Title: ORM1-like protein (ORMDL) in Drosophila melanogaster

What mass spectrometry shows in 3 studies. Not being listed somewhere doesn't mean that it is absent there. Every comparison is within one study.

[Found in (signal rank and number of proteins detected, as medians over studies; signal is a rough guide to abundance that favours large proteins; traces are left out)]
  prepupa: no. 3800 of 6900 (1 study)

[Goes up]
  heterozygous dilp1 mutation vs mtDNA mutator alone, in whole third instar Drosophila melanogaster larvae: 1.8-fold (n=4)

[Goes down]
  P. entomophila infection (16 h) vs uninfected, in dissected guts of adult female Drosophila melanogaster: 3.7-fold (n=5)